Francisella tularensis Membrane fusion protein (FTN_1609)

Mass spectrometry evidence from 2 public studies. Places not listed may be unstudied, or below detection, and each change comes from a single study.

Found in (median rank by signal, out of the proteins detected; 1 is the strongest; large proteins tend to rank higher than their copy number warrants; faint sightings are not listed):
  cultured cells	no. 400 of 1300 (1 study)

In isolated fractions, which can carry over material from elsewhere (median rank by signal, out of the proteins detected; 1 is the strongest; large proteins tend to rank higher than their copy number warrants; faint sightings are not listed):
  cultured cells, membranes	no. 150 of 1100 (1 study)

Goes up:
  membrane-enriched fraction of Francisella tularensis subsp. novicida U112 cultures | lpxD1 null mutant vs wild type, both at 18 °C | 1.8x (n=3)